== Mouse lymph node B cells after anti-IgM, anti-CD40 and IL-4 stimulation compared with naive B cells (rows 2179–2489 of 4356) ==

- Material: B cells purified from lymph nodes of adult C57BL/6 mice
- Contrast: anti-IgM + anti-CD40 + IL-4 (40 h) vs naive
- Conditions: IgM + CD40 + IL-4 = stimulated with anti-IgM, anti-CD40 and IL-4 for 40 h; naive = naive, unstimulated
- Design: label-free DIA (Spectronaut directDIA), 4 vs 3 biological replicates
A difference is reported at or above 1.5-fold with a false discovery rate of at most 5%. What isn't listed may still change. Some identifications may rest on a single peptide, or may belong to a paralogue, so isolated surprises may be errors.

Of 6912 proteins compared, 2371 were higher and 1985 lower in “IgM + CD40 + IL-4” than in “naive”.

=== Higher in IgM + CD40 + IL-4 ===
gene_name	accession	name	fold_change	same_direction_in
Rbbp7	Q60973	Histone-binding protein RBBP7	2.7×	4/4
Uap1	Q91YN5	UDP-N-acetylhexosamine pyrophosphorylase	2.7×	4/4
Dhx37	Q6NZL1	Q6DEAH (Asp-Glu-Ala-His) box polypeptide 37	2.7×	4/4
Rps16	P14131	Small ribosomal subunit protein uS9	2.7×	4/4
R3hcc1	Q8BSI6	R3H and coiled-coil domain-containing protein 1	2.7×	4/4
Os9	Q8K2C7	Protein OS-9	2.7×	4/4
Timm9	Q9WV98	Mitochondrial import inner membrane translocase subunit Tim9	2.7×	4/4
Dnajc1	Q61712	DnaJ homolog subfamily C member 1	2.7×	4/4
Coa7	Q921H9	Cytochrome c oxidase assembly factor 7	2.7×	4/4
Traf3	Q60803	TNF receptor-associated factor 3	2.7×	4/4
Rftn1	Q6A0D4	Raftlin	2.7×	4/4
Riok2	Q9CQS5	Serine/threonine-protein kinase RIO2	2.7×	4/4
Reep4	Q8K072	Receptor expression-enhancing protein 4	2.7×	4/4
Kdm2b	Q6P1G2	Lysine-specific demethylase 2B	2.7×	4/4
Eif2s3y	Q9Z0N2	Eukaryotic translation initiation factor 2 subunit 3, Y-linked	2.7×	4/4
Mrps26	Q80ZS3	Small ribosomal subunit protein mS26	2.7×	4/4
Urgcp	Q5NCI0	Up-regulator of cell proliferation	2.7×	4/4
Mak16	Q8BGS0	Protein MAK16 homolog	2.7×	4/4
Ube2a	Q9Z255	Ubiquitin-conjugating enzyme E2 A	2.7×	4/4
Elp4	Q9ER73	Elongator complex protein 4	2.7×	4/4
Nat9	Q3UG98	Alpha/beta-tubulin-N-acetyltransferase 9	2.6×	4/4
Eif2a	Q8BJW6	Eukaryotic translation initiation factor 2A	2.6×	4/4
Mthfd1	Q922D8	C-1-tetrahydrofolate synthase, cytoplasmic	2.6×	4/4
Ino80d	Q66JY2	INO80 complex subunit D	2.6×	4/4
Erich1	E9PY43	E9Glutamate rich 1	2.6×	4/4
Ctsb	P10605	Cathepsin B	2.6×	4/4
Aldh7a1	Q9DBF1	Alpha-aminoadipic semialdehyde dehydrogenase	2.6×	4/4
Sepsecs	Q6P6M7	O-phosphoseryl-tRNA(Sec) selenium transferase	2.6×	4/4
Mrpl40	Q9Z2Q5	Large ribosomal subunit protein mL40	2.6×	4/4
Git1	Q68FF6	ARF GTPase-activating protein GIT1	2.6×	4/4
Ccndbp1	Q3TVC7	Cyclin-D1-binding protein 1	2.6×	4/4
Nme1	P15532	Nucleoside diphosphate kinase A	2.6×	4/4
Spart	Q8R1X6	Spartin	2.6×	4/4
Eef2	P58252	Elongation factor 2	2.6×	4/4
Eif4e	P63073	Eukaryotic translation initiation factor 4E	2.6×	4/4
Eif5a	P63242	Eukaryotic translation initiation factor 5A-1	2.6×	4/4
Pld3	O35405	5'-3' exonuclease PLD3	2.6×	4/4
Oga	Q9EQQ9	Protein O-GlcNAcase	2.6×	4/4
Haus2	Q9CQS9	HAUS augmin-like complex subunit 2	2.6×	4/4
Dnajc2	P54103	DnaJ homolog subfamily C member 2	2.6×	4/4
Ammecr1l	Q8JZZ6	AMMECR1-like protein	2.6×	4/4
Wrn	O09053	Bifunctional 3'-5' exonuclease/ATP-dependent helicase WRN	2.6×	4/4
Phyh	O35386	Phytanoyl-CoA dioxygenase, peroxisomal	2.6×	4/4
Rps3	P62908	Small ribosomal subunit protein uS3	2.6×	4/4
Med26	Q7TN02	Mediator of RNA polymerase II transcription subunit 26	2.6×	4/4
Riok3	Q9DBU3	Serine/threonine-protein kinase RIO3	2.6×	4/4
Eif2s1	Q6ZWX6	Eukaryotic translation initiation factor 2 subunit 1	2.6×	4/4
Pals2	Q9JLB0	Protein PALS2	2.6×	4/4
Aamp	J3QN89	J3Angio-associated migratory protein	2.6×	4/4
Get4	Q9D1H7	Golgi to ER traffic protein 4 homolog	2.6×	4/4
Utp14a	Q640M1	U3 small nucleolar RNA-associated protein 14 homolog A	2.6×	4/4
Yme1l1	O88967	ATP-dependent zinc metalloprotease YME1L1	2.6×	4/4
Epn2	Q8CHU3	Epsin-2	2.6×	4/4
Fxr2	Q9WVR4	RNA-binding protein FXR2	2.6×	4/4
Carnmt1	Q80UY1	Carnosine N-methyltransferase	2.6×	4/4
Nup50	Q9JIH2	Nuclear pore complex protein Nup50	2.6×	4/4
Yars2	Q8BYL4	Tyrosine--tRNA ligase, mitochondrial	2.6×	4/4
Naca	P70670	Nascent polypeptide-associated complex subunit alpha, muscle-specific form	2.6×	4/4
Suv39h2	Q9EQQ0	Histone-lysine N-methyltransferase SUV39H2	2.6×	4/4
Telo2	Q9DC40	Telomere length regulation protein TEL2 homolog	2.6×	4/4
Lsg1	Q3UM18	Large subunit GTPase 1 homolog	2.6×	4/4
Naa40	Q8VE10	N-alpha-acetyltransferase 40	2.6×	4/4
Nmd3	Q99L48	60S ribosomal export protein NMD3	2.6×	4/4
Pwp2	Q8BU03	Periodic tryptophan protein 2 homolog	2.6×	4/4
Gipc1	Q9Z0G0	PDZ domain-containing protein GIPC1	2.6×	4/4
Dad1	P61804	Dolichyl-diphosphooligosaccharide--protein glycosyltransferase subunit DAD1	2.6×	4/4
Taf12	Q8VE65	Transcription initiation factor TFIID subunit 12	2.6×	4/4
Tmem214	Q8BM55	Transmembrane protein 214	2.6×	4/4
Mrto4	Q9D0I8	mRNA turnover protein 4 homolog	2.6×	4/4
Dalrd3	Q6PJN8	DALR anticodon-binding domain-containing protein 3	2.6×	4/4
Uqcc5	Q8C1Q6	Ubiquinol-cytochrome c reductase complex assembly factor 5	2.6×	4/4
Rpl23	P62830	Large ribosomal subunit protein uL14	2.6×	4/4
Med30	Q9CQI9	Mediator of RNA polymerase II transcription subunit 30	2.6×	4/4
Peak1	Q69Z38	Inactive tyrosine-protein kinase PEAK1	2.6×	4/4
Clptm1	Q8VBZ3	Putative lipid scramblase CLPTM1	2.6×	4/4
Tuba1b	P05213	Tubulin alpha-1B chain	2.6×	4/4
Ufm1	P61961	Ubiquitin-fold modifier 1	2.6×	4/4
Rps20	P60867	Small ribosomal subunit protein uS10	2.6×	4/4
Ssna1	Q9JJ94	Microtubule nucleation factor SSNA1	2.6×	4/4
Zdhhc13	Q9CWU2	Palmitoyltransferase ZDHHC13	2.6×	4/4
Gfpt1	P47856	Glutamine--fructose-6-phosphate aminotransferase [isomerizing] 1	2.6×	4/4
Pitrm1	Q8K411	Presequence protease, mitochondrial	2.6×	4/4
Mrpl17	Q9D8P4	Large ribosomal subunit protein bL17m	2.6×	4/4
Mrpl13	Q9D1P0	Large ribosomal subunit protein uL13m	2.5×	4/4
Rcc1l	Q9CYF5	RCC1-like G exchanging factor-like protein	2.5×	4/4
Mrps7	Q80X85	Small ribosomal subunit protein uS7m	2.5×	4/4
Ube2k	P61087	Ubiquitin-conjugating enzyme E2 K	2.5×	4/4
Kptn	Q8VCX6	KICSTOR complex protein kaptin	2.5×	4/4
Jund	P15066	Transcription factor JunD	2.5×	4/4
Pgk2	P09041	Phosphoglycerate kinase 2	2.5×	4/4
Canx	P35564	Calnexin	2.5×	4/4
Slc7a6os	Q7TPE5	Probable RNA polymerase II nuclear localization protein SLC7A6OS	2.5×	4/4
Nub1	P54729	NEDD8 ultimate buster 1	2.5×	4/4
Polr2l	P62876	DNA-directed RNA polymerases I, II, and III subunit RPABC5	2.5×	4/4
Nsa2	Q9CR47	Ribosome biogenesis protein NSA2 homolog	2.5×	4/4
Itprid2	Q922B9	Protein ITPRID2	2.5×	4/4
Sdad1	Q80UZ2	Protein SDA1 homolog	2.5×	4/4
Pusl1	A2ADA5	tRNA pseudouridine synthase-like 1	2.5×	4/4
Hsp90b1	P08113	Endoplasmin	2.5×	4/4
Pdk3	Q922H2	[Pyruvate dehydrogenase (acetyl-transferring)] kinase isozyme 3, mitochondrial	2.5×	4/4
Golgb1	E9PVZ8	E9Golgi autoantigen, golgin subfamily b, macrogolgin 1	2.5×	4/4
Galnt7	Q80VA0	N-acetylgalactosaminyltransferase 7	2.5×	4/4
Nabp2	Q8R2Y9	SOSS complex subunit B1	2.5×	4/4
Coq4	Q8BGB8	Ubiquinone biosynthesis protein COQ4 homolog, mitochondrial	2.5×	4/4
Rpl3	P27659	Large ribosomal subunit protein uL3	2.5×	4/4
Wdr36	Q3TAQ9	Q3WD repeat domain 36	2.5×	4/4
Ciapin1	Q8WTY4	Anamorsin	2.5×	4/4
Aldoc	P05063	Fructose-bisphosphate aldolase C	2.5×	4/4
Eya3	P97480	Protein phosphatase EYA3	2.5×	4/4
Utp15	Q8C7V3	U3 small nucleolar RNA-associated protein 15 homolog	2.5×	4/4
Ppil3	Q9D6L8	Peptidyl-prolyl cis-trans isomerase-like 3	2.5×	4/4
Mrpl24	Q9CQ06	Large ribosomal subunit protein uL24m	2.5×	4/4
Septin2	P42208	Septin-2	2.5×	4/4
Trafd1	Q3UDK1	TRAF-type zinc finger domain-containing protein 1	2.5×	4/4
Txndc5	Q91W90	Thioredoxin domain-containing protein 5	2.5×	4/4
Smcr8	Q3UMB5	Guanine nucleotide exchange protein SMCR8	2.5×	4/4
Ormdl2	Q9CQZ0	ORM1-like protein 2	2.5×	4/4
Rpl18a	P62717	Large ribosomal subunit protein eL20	2.5×	4/4
Gmps	Q3THK7	GMP synthase [glutamine-hydrolyzing]	2.5×	4/4
Wdr59	Q8C0M0	GATOR2 complex protein WDR59	2.5×	4/4
Nomo1	Q6GQT9	BOS complex subunit NOMO1	2.5×	4/4
Gadd45gip1	Q9CR59	Large ribosomal subunit protein mL64	2.5×	4/4
Psmg1	Q9JK23	Proteasome assembly chaperone 1	2.5×	4/4
D17h6s53e	Q9Z1R4	Uncharacterized protein C6orf47 homolog	2.5×	4/4
Elp6	Q8BK75	Elongator complex protein 6	2.5×	4/4
Rpap1	Q80TE0	RNA polymerase II-associated protein 1	2.5×	4/4
Sik3	Q6P4S6	Serine/threonine-protein kinase SIK3	2.5×	4/4
Mrps24	Q9CQV5	Small ribosomal subunit protein uS3m	2.5×	4/4
Naa16	Q9DBB4	N-alpha-acetyltransferase 16, NatA auxiliary subunit	2.5×	4/4
Ubap2l	Q80X50	Ubiquitin-associated protein 2-like	2.5×	4/4
Ube2o	Q6ZPJ3	(E3-independent) E2 ubiquitin-conjugating enzyme UBE2O	2.5×	4/4
Senp3	Q9EP97	Sentrin-specific protease 3	2.5×	4/4
Usp10	P52479	Ubiquitin carboxyl-terminal hydrolase 10	2.5×	4/4
Trmt2a	Q8BNV1	tRNA (uracil-5-)-methyltransferase homolog A	2.5×	4/4
Rrp12	Q6P5B0	RRP12-like protein	2.5×	4/4
Vps13a	Q5H8C4	Intermembrane lipid transfer protein VPS13A	2.5×	4/4
Atp1a1	Q8VDN2	Sodium/potassium-transporting ATPase subunit alpha-1	2.5×	4/4
Leprotl1	Q9CQ74	Leptin receptor overlapping transcript-like 1	2.5×	4/4
Mrps18b	Q99N84	Small ribosomal subunit protein mS40	2.5×	4/4
Commd6	Q3V4B5	COMM domain-containing protein 6	2.5×	4/4
B4galt7	Q8R087	Beta-1,4-galactosyltransferase 7	2.5×	4/4
Fkbp4	P30416	Peptidyl-prolyl cis-trans isomerase FKBP4	2.5×	4/4
Eif2s3x	Q9Z0N1	Eukaryotic translation initiation factor 2 subunit 3, X-linked	2.5×	4/4
Mrps2	Q924T2	Small ribosomal subunit protein uS2m	2.5×	4/4
Psmb7	P70195	Proteasome subunit beta type-7	2.5×	4/4
Ube2b	P63147	Ubiquitin-conjugating enzyme E2 B	2.5×	4/4
Cct8	P42932	T-complex protein 1 subunit theta	2.5×	4/4
Rpl6	P47911	Large ribosomal subunit protein eL6	2.5×	4/4
Mrpl30	Q9D7N6	Large ribosomal subunit protein uL30m	2.5×	4/4
Slx4ip	Q9D7Y9	Protein SLX4IP	2.5×	4/4
Dnajc3	Q91YW3	DnaJ homolog subfamily C member 3	2.5×	4/4
Aimp1	P31230	Aminoacyl tRNA synthase complex-interacting multifunctional protein 1	2.5×	4/4
Epm2aip1	Q8VEH5	EPM2A-interacting protein 1	2.5×	4/4
Orc3	Q9JK30	Origin recognition complex subunit 3	2.5×	4/4
Hspd1	P63038	60 kDa heat shock protein, mitochondrial	2.5×	4/4
Rpf2	Q9JJ80	Ribosome production factor 2 homolog	2.5×	4/4

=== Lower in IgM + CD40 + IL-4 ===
gene	protein_id	protein	fold_change	same_direction_in
P01670	P01670	Ig kappa chain V-III region PC 6684	2.7×	4/4
Selenot	P62342	Thioredoxin reductase-like selenoprotein T	2.7×	4/4
Ing1	Q9QXV3	Inhibitor of growth protein 1	2.7×	4/4
Dnm3	Q8BZ98	Dynamin-3	2.6×	4/4
Snx2	Q9CWK8	Sorting nexin-2	2.6×	4/4
Bcl3	Q9Z2F6	B-cell lymphoma 3 protein homolog	2.6×	4/4
Unc13d	B2RUP2	Protein unc-13 homolog D	2.6×	4/4
Usf1	Q61069	Upstream stimulatory factor 1	2.6×	4/4
Kdm5a	Q3UXZ9	Lysine-specific demethylase 5A	2.6×	4/4
Lta4h	P24527	Leukotriene A-4 hydrolase	2.6×	4/4
Ppil4	Q9CXG3	Peptidyl-prolyl cis-trans isomerase-like 4	2.6×	4/4
Was	P70315	Actin nucleation-promoting factor WAS	2.6×	4/4
Rrad	O88667	GTP-binding protein RAD	2.6×	3/3
P01644	P01644	Ig kappa chain V-V region HP R16.7	2.6×	4/4
Chd2	E9PZM4	Chromodomain-helicase-DNA-binding protein 2	2.6×	4/4
Gabpb2	P81069	GA-binding protein subunit beta-2	2.6×	4/4
Selenoo	Q9DBC0	Protein adenylyltransferase SelO, mitochondrial	2.6×	4/4
Cbx3	P23198	Chromobox protein homolog 3	2.6×	4/4
Mrps25	Q9D125	Small ribosomal subunit protein mS25	2.6×	4/4
Ppp1r11	Q8K1L5	E3 ubiquitin-protein ligase PPP1R11	2.6×	4/4
Mical1	Q8VDP3	[F-actin]-monooxygenase MICAL1	2.6×	4/4
Armt1	A6H630	Damage-control phosphatase ARMT1	2.6×	4/4
Sergef	Q80YD6	Secretion-regulating guanine nucleotide exchange factor	2.6×	4/4
Ifi203	O35368	Interferon-activable protein 203	2.6×	4/4
Isg20l2	Q3U1G5	Interferon-stimulated 20 kDa exonuclease-like 2	2.6×	4/4
Tspan14	Q8QZY6	Tetraspanin-14	2.6×	4/4
Rbmxl1	Q91VM5	RNA binding motif protein, X-linked-like-1	2.6×	4/4
Cdkn2aip	Q8BI72	CDKN2A-interacting protein	2.6×	4/4
Naxe	Q8K4Z3	NAD(P)H-hydrate epimerase	2.6×	4/4
Mcl1	P97287	Induced myeloid leukemia cell differentiation protein Mcl-1 homolog	2.6×	4/4
Mccc2	Q3ULD5	Methylcrotonoyl-CoA carboxylase beta chain, mitochondrial	2.6×	4/4
Clcn7	O70496	H(+)/Cl(-) exchange transporter 7	2.6×	4/4
Arhgap24	Q8C4V1	Rho GTPase-activating protein 24	2.6×	4/4
Rab1b	Q9D1G1	Ras-related protein Rab-1B	2.6×	4/4
Lcp1	Q61233	Plastin-2	2.6×	4/4
Nfatc2ip	O09130	NFATC2-interacting protein	2.6×	4/4
Arhgap17	Q3UIA2	Rho GTPase-activating protein 17	2.6×	4/4
Tktl2	Q9D4D4	Transketolase-like protein 2	2.6×	4/4
P01747	P01747	Ig heavy chain V region 36-65	2.6×	4/4
Tmod3	Q9JHJ0	Tropomodulin-3	2.6×	4/4
Ankrd13a	Q80UP5	Ankyrin repeat domain-containing protein 13A	2.6×	4/4
Arid4a	F8VPQ2	AT-rich interactive domain-containing protein 4A	2.6×	4/4
Thap12	Q9CUX1	52 kDa repressor of the inhibitor of the protein kinase	2.6×	4/4
Lrrc8a	Q80WG5	Volume-regulated anion channel subunit LRRC8A	2.6×	4/4
Vars2	Q3U2A8	Valine--tRNA ligase, mitochondrial	2.6×	4/4
Traf3ip2	Q8N7N6	E3 ubiquitin ligase TRAF3IP2	2.6×	4/4
Pbx2	O35984	Pre-B-cell leukemia transcription factor 2	2.6×	4/4
Isoc1	Q91V64	Isochorismatase domain-containing protein 1	2.6×	4/4
Eci1	P42125	Enoyl-CoA delta isomerase 1, mitochondrial	2.6×	4/4
Wdr41	Q3UDP0	WD repeat-containing protein 41	2.6×	4/4
Mtr	A6H5Y3	Methionine synthase	2.6×	4/4
Iba57	Q8CAK1	Iron-sulfur cluster assembly factor IBA57, mitochondrial	2.6×	4/4
Agpat1	O35083	1-acyl-sn-glycerol-3-phosphate acyltransferase alpha	2.6×	4/4
Eogt	Q8BYW9	EGF domain-specific O-linked N-acetylglucosamine transferase	2.6×	4/4
Sh3bgrl3	Q91VW3	SH3 domain-binding glutamic acid-rich-like protein 3	2.6×	4/4
Pds5b	Q4VA53	Sister chromatid cohesion protein PDS5 homolog B	2.6×	4/4
Igkv3-7	A0A075B5N9	A0A075B5Immunoglobulin kappa variable 3-7	2.6×	4/4
Fbxo7	Q3U7U3	F-box only protein 7	2.6×	4/4
Twf2	Q9Z0P5	Twinfilin-2	2.6×	4/4
Nr1h2	Q60644	Oxysterols receptor LXR-beta	2.6×	3/3
Kynu	Q9CXF0	Kynureninase	2.6×	4/4
Fth1	P09528	Ferritin heavy chain	2.6×	4/4
Glud1	P26443	Glutamate dehydrogenase 1, mitochondrial	2.6×	4/4
Nt5c	Q9JM14	5'(3')-deoxyribonucleotidase, cytosolic type	2.6×	4/4
Spice1	Q8C804	Spindle and centriole-associated protein 1	2.5×	4/4
P18528	P18528	Ig heavy chain V region 6.96	2.5×	4/4
Pip4p1	Q3TWL2	Type 1 phosphatidylinositol 4,5-bisphosphate 4-phosphatase	2.5×	4/4
Znf592	Q8BHZ4	Zinc finger protein 592	2.5×	4/4
Arf2	Q8BSL7	ADP-ribosylation factor 2	2.5×	4/4
Dock2	Q8C3J5	Dedicator of cytokinesis protein 2	2.5×	4/4
Kdsr	Q6GV12	3-ketodihydrosphingosine reductase	2.5×	4/4
Ptpa	P58389	Serine/threonine-protein phosphatase 2A activator	2.5×	4/4
Sdr39u1	Q5M8N4	Epimerase family protein SDR39U1	2.5×	4/4
Msl1	Q6PDM1	Male-specific lethal 1 homolog	2.5×	4/4
Atg2a	Q6P4T0	Autophagy-related protein 2 homolog A	2.5×	4/4
Ikbkb	O88351	Inhibitor of nuclear factor kappa-B kinase subunit beta	2.5×	4/4
Pacc1	Q9D771	Proton-activated chloride channel	2.5×	4/4
Pank2	Q7M753	Pantothenate kinase 2, mitochondrial	2.5×	4/4
Rnf146	Q9CZW6	E3 ubiquitin-protein ligase RNF146	2.5×	4/4
Rnf170	Q8CBG9	E3 ubiquitin-protein ligase RNF170	2.5×	4/4
Aldh3b1	Q80VQ0	Aldehyde dehydrogenase family 3 member B1	2.5×	4/4
Pknox1	O70477	Homeobox protein PKNOX1	2.5×	4/4
Prkrip1	Q9CWV6	PRKR-interacting protein 1	2.5×	4/4
Ago2	Q8CJG0	Protein argonaute-2	2.5×	4/4
Cmtm7	Q9ESD6	CKLF-like MARVEL transmembrane domain-containing protein 7	2.5×	4/4
Thtpa	Q8JZL3	Thiamine-triphosphatase	2.5×	3/3
Suclg2	Q9Z2I8	Succinate--CoA ligase [GDP-forming] subunit beta, mitochondrial	2.5×	4/4
Cd37	Q61470	Leukocyte antigen CD37	2.5×	4/4
Q91V76	Q91V76	Ester hydrolase C11orf54 homolog	2.5×	4/4
Plpbp	Q9Z2Y8	Pyridoxal phosphate homeostasis protein	2.5×	4/4
Cd180	Q62192	CD180 antigen	2.5×	4/4
Plcg2	Q8CIH5	1-phosphatidylinositol 4,5-bisphosphate phosphodiesterase gamma-2	2.5×	4/4
Pxn	Q8VI36	Paxillin	2.5×	4/4
Strn	O55106	Striatin	2.5×	4/4
D3Ertd751e	Q8BGN2	UPF0462 protein C4orf33 homolog	2.5×	4/4
Dop1b	Q3UHQ6	Protein DOP1B	2.5×	4/4
Capn1	O35350	Calpain-1 catalytic subunit	2.5×	4/4
Gxylt1	Q3UHH8	Glucoside xylosyltransferase 1	2.5×	4/4
Dek	Q7TNV0	Protein DEK	2.5×	4/4
Dnm2	P39054	Dynamin-2	2.5×	4/4
Lancl1	O89112	Glutathione S-transferase LANCL1	2.5×	4/4
Spryd3	E9Q9B3	E9Q9SPRY domain containing 3	2.5×	4/4
Tbc1d13	Q8R3D1	TBC1 domain family member 13	2.5×	4/4
Wdr1	O88342	WD repeat-containing protein 1	2.5×	4/4
Mus81	Q91ZJ0	Structure-specific endonuclease subunit MUS81	2.5×	4/4
Adprm	Q99KS6	Manganese-dependent ADP-ribose/CDP-alcohol diphosphatase	2.5×	4/4
Glrx	Q9QUH0	Glutaredoxin-1	2.5×	4/4
Akt3	Q9WUA6	RAC-gamma serine/threonine-protein kinase	2.5×	4/4
Fbxl20	Q9CZV8	F-box/LRR-repeat protein 20	2.5×	4/4
Dbnl	Q62418	Drebrin-like protein	2.5×	4/4
H2bc7	P10853	Histone H2B type 1-F/J/L	2.5×	4/4
Chmp1a	Q921W0	Charged multivesicular body protein 1a	2.5×	4/4
Eml4	Q3UMY5	Echinoderm microtubule-associated protein-like 4	2.5×	4/4
Znf319	Q9ERR8	Zinc finger protein 319	2.5×	4/4
Sh3kbp1	Q8R550	SH3 domain-containing kinase-binding protein 1	2.5×	4/4
Creb1	Q01147	Cyclic AMP-responsive element-binding protein 1	2.5×	4/4
Mtss1	Q8R1S4	Protein MTSS 1	2.5×	4/4
Phc3	Q8CHP6	Polyhomeotic-like protein 3	2.5×	4/4
Snx17	Q8BVL3	Sorting nexin-17	2.5×	4/4
Stard5	Q9EPQ7	StAR-related lipid transfer protein 5	2.5×	4/4
Irgq	Q8VIM9	Immunity-related GTPase family Q protein	2.5×	4/4
Mroh1	E0CZ22	Maestro heat-like repeat-containing protein family member 1	2.5×	4/4
P01630	P01630	Ig kappa chain V-II region 7S34.1	2.5×	4/4
P01660	P01660	Ig kappa chain V-III region PC 3741/TEPC 111	2.4×	4/4
Mtfr1l	Q9CWE0	Mitochondrial fission regulator 1-like	2.4×	4/4
Uggt1	Q6P5E4	UDP-glucose:glycoprotein glucosyltransferase 1	2.4×	4/4
Stk38	Q91VJ4	Serine/threonine-protein kinase 38	2.4×	4/4
Ddx55	Q6ZPL9	ATP-dependent RNA helicase DDX55	2.4×	4/4
Des	P31001	Desmin	2.4×	4/4
Gstk1	Q9DCM2	Glutathione S-transferase kappa 1	2.4×	4/4
Tab2	Q99K90	TGF-beta-activated kinase 1 and MAP3K7-binding protein 2	2.4×	4/4
Slc35b4	Q8CIA5	Nucleotide sugar transporter SLC35B4	2.4×	2/2
Man2a1	P27046	Alpha-mannosidase 2	2.4×	4/4
Cmtr1	Q9DBC3	Cap-specific mRNA (nucleoside-2'-O-)-methyltransferase 1	2.4×	4/4
Ttc7a	Q8BGB2	Tetratricopeptide repeat protein 7A	2.4×	4/4
Ccdc82	Q6PG04	Coiled-coil domain-containing protein 82	2.4×	4/4
Trabd	Q99JY4	TraB domain-containing protein	2.4×	4/4
P03976	P03976	Ig kappa chain V-II region 17S29.1	2.4×	4/4
Ciz1	A2AN61	A2CDKN1A interacting zinc finger protein 1	2.4×	4/4
P01786	P01786	Ig heavy chain V region MOPC 47A	2.4×	4/4
Ephx1	Q9D379	Epoxide hydrolase 1	2.4×	4/4
Fbxo45	Q8K3B1	F-box/SPRY domain-containing protein 1	2.4×	4/4
Wrap73	Q9JM98	WD repeat-containing protein WRAP73	2.4×	4/4
Jak1	P52332	Tyrosine-protein kinase JAK1	2.4×	4/4
Gimap9	G3X987	GTPase IMAP family member 9	2.4×	4/4
Rusf1	Q91W34	RUS family member 1	2.4×	4/4
Gnpda2	Q9CRC9	Glucosamine-6-phosphate deaminase 2	2.4×	4/4
Wdr37	Q8CBE3	WD repeat-containing protein 37	2.4×	4/4
Hmcn1	D3YXG0	Hemicentin-1	2.4×	4/4
Ccdc88c	Q6VGS5	Protein Daple	2.4×	4/4
Ap5m1	Q8BJ63	AP-5 complex subunit mu-1	2.4×	4/4
Stk24	Q99KH8	Serine/threonine-protein kinase 24	2.4×	4/4
Pik3r1	P26450	Phosphatidylinositol 3-kinase regulatory subunit alpha	2.4×	4/4
Iqgap1	Q9JKF1	Ras GTPase-activating-like protein IQGAP1	2.4×	4/4
Dpf2	Q61103	Zinc finger protein ubi-d4	2.4×	4/4